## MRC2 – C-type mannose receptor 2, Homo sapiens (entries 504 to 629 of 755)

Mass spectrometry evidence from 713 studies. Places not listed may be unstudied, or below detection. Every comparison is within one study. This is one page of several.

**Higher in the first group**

- development group (neonates and infants) vs children and adults, in brain microvessels isolated from post-mortem human cortex: 2.8× (n=10)
- primary colorectal cancer tumour vs normal colon tissue, in formalin-fixed paraffin-embedded tissue from colorectal cancer patients: 1.7× (n=16)
- L37AY40A mutant anastellin (30 µM, 24 h) vs untreated, in conditioned basal media from primary human coronary artery smooth muscle cells: 1.8× (n=3)
- cortical organoids (IDMA medium) vs undifferentiated iPSCs, in 10-week cortical organoids differentiated from human induced pluripotent stem cells vs human induced pluripotent stem cells (UCLiOO017-A-1 line): quantified only in IDMA organoid (n=3)
- cortical organoids (BrainPhys medium) vs undifferentiated iPSCs, in 10-week cortical organoids differentiated from human induced pluripotent stem cells vs human induced pluripotent stem cells (UCLiOO017-A-1 line): quantified only in BrainPhys organoid (n=3)
- STM METTL3 inhibitor vs DMSO, in cultured human cells: 1.4× (n=4)
- embryoid bodies vs iPSCs, in embryoid bodies differentiated from human hi12 iPSCs vs human hi12 induced pluripotent stem cells: 2.1× (n=3)
- embryoid body differentiation vs undifferentiated stem cells, in embryoid bodies differentiated from human H9 embryonic stem cells vs human H9 embryonic stem cells: 1.4× (n=3)
- YRDC knockdown vs control knockdown, both in high threonine medium, in human GSC456 glioblastoma stem cells: 1.6× (n=4)
- KRAS G12D vs wild-type KRAS expression, in human HEK293 Flp-In T-REx cells with tetracycline-induced KRAS-APEX2 fusion: 1.6× (n=3)
- MRPS27 knockout vs wild type, in human HEK293 cells: 4.9× (n=4)
- MRPS31 knockout vs wild type, in human HEK293 cells: 1.9× (n=4)
- MFN2 knockout vs wild type, in human HEK293 cells: 2.2× (n=5)
- ATP5F1B knockout vs wild type, in human HEK293 cells: quantified only in ATP5F1B KO (n=3)
- doxycycline-induced SPG7 E409Q vs uninduced (DMSO), in human HEK cells with inducible His-tagged SPG7: 2.2× (n=5)
- chronic heat stress 39 °C for 4 days vs 37 °C, Hsp90α knockout, in human HEK293T cells: 2× (n=3)
- chronic heat stress 39 °C for 4 days vs 37 °C, Hsp90β knockout, in human HEK293T cells: 2.6× (n=3)
- NDUFA8 knockout vs wild type, in human HEK293T cells: 2.6× (n=3)
- NDUFAF4 knockout vs wild type, in human HEK293T cells: 1.6× (n=3)
- NDUFB3 knockout vs wild type, in human HEK293T cells: 1.5× (n=3)
- HNF4A SUMO consensus motif mutant (K365R, D367A) vs wild type, at day 9, in hepatic progenitor cells (day 9 of differentiation) derived from human embryonic stem cells: 1.7× (n=4)
- HNF4A DNA-binding domain deletion vs wild type, at day 16, in immature hepatocytes (day 16 of differentiation) derived from human embryonic stem cells: 2× (n=4)
- vaccinia virus infection (18 h) vs mock, in human HFFF-TERT fibroblasts, cell-surface glycoprotein enrichment: 1.5× (n=2)
- miR-940 overexpression vs control pre-miR transfection, in human HT-1080 fibrosarcoma cells: 3.1× (n=4)
- ionizing radiation-induced senescence vs proliferating cells, in human hTERT RPE-1 retinal pigment epithelial cells: 1.8× (n=4)
- induced hepatocytes vs iPSCs, both control, in induced hepatocytes differentiated from human iPSCs in culture vs human induced pluripotent stem cells: 3.9× (n=5)
- Ngn2-induced neurons (18 days) vs hiPSCs, in human hiPSC-derived Ngn2-induced neurons vs human hiPSCs: 21× (n=2)
- day 2 vs day 0 of neuronal differentiation, in H9 human embryonic stem cells differentiating into induced neurons by NGN2 induction: 3.5× (n=2)
- day 4 vs day 0 of neuronal differentiation, in H9 human embryonic stem cells differentiating into induced neurons by NGN2 induction: 11× (n=2)
- day 6 vs day 0 of neuronal differentiation, in H9 human embryonic stem cells differentiating into induced neurons by NGN2 induction: 7.5× (n=2)
- day 8 vs day 0 of neuronal differentiation, in H9 human embryonic stem cells differentiating into induced neurons by NGN2 induction: 3.4× (n=2); this study has 2 more such comparisons
- ATG12 knockout vs wild type, in human H9 embryonic stem cell-derived induced neurons at day 20 of differentiation: 1.5× (n=4)
- day 60 vs day 5 of maturation, cTnC D65A mutant, in human iPSC-derived cardiomyocytes: 3.8× (n=3)
- iPSC-derived endothelial cells (day 21) vs undifferentiated iPSCs, in human iPSC-derived endothelial cells vs human induced pluripotent stem cells: 17× (n=3)
- passage 0 vs day 17 of differentiation, in human induced pluripotent stem cells differentiated into keratinocytes in culture: 2.1× (n=5)
- day 3 of neuronal differentiation vs undifferentiated iPSCs, in human KOLF2.1J iPSCs differentiated into neurons in culture: 5.8× (n=5)
- day 7 of differentiation vs day 0 iPSCs, in human Ff-I01 iPSCs differentiated into hepatocyte-like cells in 2D culture: 1.8× (n=3)
- day 9 of differentiation vs day 0 iPSCs, in human Ff-I01 iPSCs differentiated into hepatocyte-like cells in 2D culture: 5.1× (n=3)
- day 11 of differentiation vs day 0 iPSCs, in human Ff-I01 iPSCs differentiated into hepatocyte-like cells in 2D culture: 12× (n=3)
- day 13 of differentiation vs day 0 iPSCs, in human Ff-I01 iPSCs differentiated into hepatocyte-like cells in 2D culture: 25× (n=3); this study has 2 more such comparisons
- pitavastatin (24 h) vs DMSO, in BRAF-inhibitor resistant cells, in human K029A melanoma cells: 1.3× (n=3)
- chronic BRAF-inhibitor resistant vs parental, both DMSO-treated, in human K029A melanoma cells: 7× (n=3)
- TGF-β1 (48 h) vs untreated, in culture medium of human kidney PDGFRβ+ mesenchymal cells: 1.6× (n=3)
- TGF-β1 (72 h) vs untreated, in culture medium of human kidney PDGFRβ+ mesenchymal cells: 1.7× (n=3)
- TGF-β1 (96 h) vs untreated, in culture medium of human kidney PDGFRβ+ mesenchymal cells: 1.6× (n=3)
- lymphocyte-rich hepatocellular carcinoma vs adjacent normal tissue, in formalin-fixed paraffin-embedded liver tissue from patients with hepatocellular carcinoma: 3× (n=13)
- severe alcohol-related hepatitis vs healthy liver, in RIPA-soluble protein fraction of human liver tissue: 3× (n=11)
- 25% cell-free amniotic fluid vs none, both with TGFb, in human LX2 hepatic stellate cells: 1.6× (n=3)
- TGF-β1 vs untreated, in human LX-2 hepatic stellate cell line lysates: 1.9× (n=6)
- TGF-β1 vs untreated, in conditioned medium of human LX-2 hepatic stellate cell line: 1.5× (n=4)
- TGF-β1 (10 days) vs untreated, in human MCF10A cells: 4.7× (n=2)
- NEDD4 siRNA knockdown vs control siRNA, in human MDA-MB-231 breast cancer cells: 1.4× (n=3)
- palbociclib (7 days) vs DMSO, in serum-containing medium, in human MDA-MB-231 breast cancer cells: 2.6× (n=2)
- palbociclib (7 days) vs DMSO, serum-free medium for the last 24 h, in human MDA-MB-231 breast cancer cells: 2× (n=3)
- wild-type COX4I1 cDNA vs empty vector, in mitochondria isolated from COX4I1-knockout human MOLM-13 leukemia cells: 1.7× (n=3)
- pancreatic ductal adenocarcinoma vs normal, in formalin-fixed paraffin-embedded pancreas tissue from people: 7.5× (n=9)
- 5 uM brequinar (24 h) vs DMSO, in human PaTu-8988T pancreatic cancer cells: 1.5× (n=3)
- PC3 prostate cancer cells vs benign RWPE-1 cells, both in MEM, in human PC3 prostate cancer cells vs human RWPE-1 benign prostate epithelial cells: quantified only in PC3 (n=3)
- day 3 vs day 0 of neuronal induction, 2D culture, in human ReNcell neural stem cells differentiated into neurons: 2.2× (n=2)
- day 8 vs day 0 of neuronal induction, 2D culture, in human ReNcell neural stem cells differentiated into neurons: 2.7× (n=2)
- day 18 vs day 0 of neuronal induction, 2D culture, in human ReNcell neural stem cells differentiated into neurons: 2.4× (n=2)
- palbociclib 6 days vs 2 days, in human RPE1 cells arrested in G1 with palbociclib: 1.5× (n=3)
- palbociclib alone (enlarged) vs palbociclib plus Torin1 for 6 days, in human RPE1 cells arrested in G1 with palbociclib: 1.4× (n=3)
- retinoic acid (7 days) vs vehicle, in human SH-SY5Y neuroblastoma cells: quantified only in RA 7 d (n=3)
- heterozygous USP7 knockout vs wild type, differentiated, in human SH-SY5Y neuroblastoma cells: 2.4× (n=3)
- retinoic acid in 10% FBS for 6 days vs undifferentiated, in human SH-SY5Y neuroblastoma cells: 3.2× (n=3)
- retinoic acid then retinoic acid plus TPA in 10% FBS for 6 days vs undifferentiated, in human SH-SY5Y neuroblastoma cells: 2.6× (n=3)
- retinoic acid in 3% FBS for 6 days vs undifferentiated, in human SH-SY5Y neuroblastoma cells: 1.8× (n=3)
- DOT1L inhibitor plus EZH2 inhibitor vs DMSO, in human SU-DHL-6 diffuse large B cell lymphoma cells: 2× (n=4)
- Pladienolide B (1.5 nM, 48 h) vs untreated, in human SW620 colorectal adenocarcinoma cells: 1.4× (n=3)
- TNF plus cycloheximide (4 h) vs before treatment, in culture supernatant of human THP-1 cells: 15× (n=4)
- TNF plus cycloheximide (24 h) vs before treatment, in culture supernatant of human THP-1 cells: 5.9× (n=4)
- TNF plus Smac mimetic plus IDN-6556 (3 h) vs untreated, in culture supernatant of human U937 cells: 6× (n=4)

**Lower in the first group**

- CR-1-31-B (10 nM, 36 h) vs DMSO, in human A375 melanoma cells: 1.7× (n=4)
- BRAF-inhibitor-resistant A375R vs parental A375, both DMSO-treated, in BRAF-inhibitor-resistant human A375R melanoma cells selected with PLX4032 vs human A375 melanoma cells: 2× (n=4)
- SARS-CoV-2 infection (24 h) vs uninfected, in human A549-ACE2 cells: 1.3× (n=2)
- adrenocortical tumour vs normal adrenal tissue, in adrenal gland tissue from children: 3.6× (n=32)
- about 26 weeks vs about 20 weeks of gestation, in albumin-depleted amniotic fluid from pregnant women: 1.5× (n=7)
- about 31-33 weeks vs about 20 weeks of gestation, in albumin-depleted amniotic fluid from pregnant women: 2.2× (n=7)
- about 31-33 weeks vs about 26 weeks of gestation, in albumin-depleted amniotic fluid from pregnant women: 1.4× (n=7)
- osteogenic induction for 14 days vs growth medium (day 0), mock control cells, in human ASC/TERT1 adipose-derived mesenchymal stem cells carrying an empty vector: 1.9× (n=3)
- COVID-19 patients vs healthy controls, in high-abundance-protein-depleted serum from adult humans: 1.7× (n=7)
- subarachnoid hemorrhage vs control, in cerebrospinal fluid from human patients: 1.4× (n=4)
- 1% O2 vs 20% O2 for 7 days, in primary human coronary artery endothelial cells cultured for 7 days: 1.5× (n=5)
- neurons vs neural progenitor cells, in cortical neurons differentiated from human induced pluripotent stem cells vs neural progenitor cells differentiated from human induced pluripotent stem cells: 11× (n=6)
- Torin plus ATR inhibitor vs Torin alone, in cultured human cells (FamC set): 1.6× (n=4)
- Torin plus ATR inhibitor vs Torin alone, in cultured human cells (FamB set): 1.6× (n=4)
- 90 days of differentiation vs undifferentiated stem cells, in human neocortex-derived neuroepithelial stem cell cultures: 3× (n=3)
- 120 days of differentiation vs undifferentiated stem cells, in human neocortex-derived neuroepithelial stem cell cultures: 2× (n=2)
- rosiglitazone vs solvent control, in adipocytes differentiated in culture from stromal vascular fraction cells of human subcutaneous adipose tissue: 2.3× (n=7)
- HSV-1 infection 48 h vs 0 h, in human gingival fibroblasts cultured in vitro: 1.7× (n=3)
- HSV-1 infection 72 h vs 0 h, in human gingival fibroblasts cultured in vitro: 1.7× (n=3)
- gefitinib-resistant HCC827/GR vs parental HCC827, in human HCC827 lung adenocarcinoma cells: 2.2× (n=3)
- BRG1 knockout after 8 months vs early time point, in human HCT116 colorectal cancer cells: 1.8× (n=2)
- AAV5 triple transfection (72 h) vs mock transfection, in human FreeStyle 293-F (HEK293) suspension cells: 4.7× (n=3)
- alternative oxidase expression vs none, in COX4I1/COX4I2 knockout cells, in human HEK293 cells: 3.3× (n=3, technical repeats)
- MFN2-FLAG re-expression vs MFN2 knockout, in human HEK293 cells: 1.9× (n=5)
- hypoxia (1% O2, 1 week) vs normoxia (21% O2), in human HEK293 wild-type cells: 1.6× (n=3)
- MLN4924 (2 µM, 24 h) vs DMSO, in human HEK293T cells: 1.5× (n=3)
- chronic heat stress 39 °C for 1 day vs 37 °C, wild type, in human HEK293T cells: 2.8× (n=3)
- 10-fold excess cysteine vs complete medium (24 h), in human HEK293T cells: 1.5× (n=4)
- MG132 vs DMSO in complete medium, in human HEK293T cells: 2.3× (n=4)
- MLN4924 vs DMSO in complete medium, in human HEK293T cells: 2.3× (n=4)
- MG132 vs DMSO in cysteine-free medium, in human HEK293T cells: 2.9× (n=4)
- MLN4924 vs DMSO in cysteine-free medium, in human HEK293T cells: 2.7× (n=4)
- MARCHF6 knockout vs non-targeting control, in human HEK293T cells: 1.5× (n=3)
- HCMV infection (72 h) vs mock, in wild-type cells, in human HFF-1 foreskin fibroblasts: 1.6× (n=4)
- HCMV infection (72 h) vs mock, in ZAP knockout cells, in human HFF-1 foreskin fibroblasts: 1.7× (n=4)
- HCMV lacking UL148 and UL148D vs wild-type HCMV, in cell surface of human HF-TERT fibroblasts infected with HCMV for 72 h: 1.7× (n=2)
- Torin2 (24 h) vs DMSO, in human HMC3 microglial cells: 1.9× (n=3)
- elesclomol with CuCl2 vs vehicle (DMSO), in human HT-1080 fibrosarcoma cells: 1.3× (n=3)
- 10 µM DUBTAC A1 (48 h) vs DMSO, in human Huh7 cells: 3.8× (n=3)
- day 7 of neuronal induction vs undifferentiated iPSCs, in human iPSC-derived cells carrying doxycycline-inducible NGN2, cultured feeder-free: 2.6× (n=3)
- iPSC 201B7 vs parental dermal fibroblasts, in human induced pluripotent stem cells 201B7 vs human dermal fibroblasts HDF1388 in culture: 42× (n=3)
- day 7 of neuronal differentiation vs undifferentiated iPSCs, in human KOLF2.1J iPSCs differentiated into neurons in culture: 1.6× (n=5)
- day 10 of neuronal differentiation vs undifferentiated iPSCs, in human KOLF2.1J iPSCs differentiated into neurons in culture: 2.6× (n=5)
- day 14 of neuronal differentiation vs undifferentiated iPSCs, in human KOLF2.1J iPSCs differentiated into neurons in culture: 5× (n=5)
- day 21 of neuronal differentiation vs undifferentiated iPSCs, in human KOLF2.1J iPSCs differentiated into neurons in culture: 3.7× (n=5)
- day 28 of neuronal differentiation vs undifferentiated iPSCs, in human KOLF2.1J iPSCs differentiated into neurons in culture: 2.1× (n=5)
- pitavastatin plus GGPP vs pitavastatin alone, in BRAF-inhibitor resistant cells, in human K029A melanoma cells: 1.3× (n=3)
- differentiation day 2 (48 h) vs proliferating myoblasts (day -1), in immortalized human KM155C25 skeletal muscle satellite cells: 1.4× (n=3)
- differentiation day 3 (72 h) vs proliferating myoblasts (day -1), in immortalized human KM155C25 skeletal muscle satellite cells: 1.6× (n=3)
- differentiation day 4 (96 h) vs proliferating myoblasts (day -1), in immortalized human KM155C25 skeletal muscle satellite cells: 1.6× (n=3)
- hepatocellular carcinoma vs intrahepatic cholangiocarcinoma on normal liver, in fresh-frozen tumour tissue from patients with liver or bile duct cancers: 2.6× (n=6)
- CL1-5 cell line vs CL1-0 cell line, in membrane proteins from human lung adenocarcinoma cell lines: 7.3× (n=3)
- doxycycline-induced expanded PABPN1 (Ala16) vs vehicle, in soluble nuclear fraction of human MB135 myoblasts with inducible PABPN1 Ala16: 1.5× (n=3)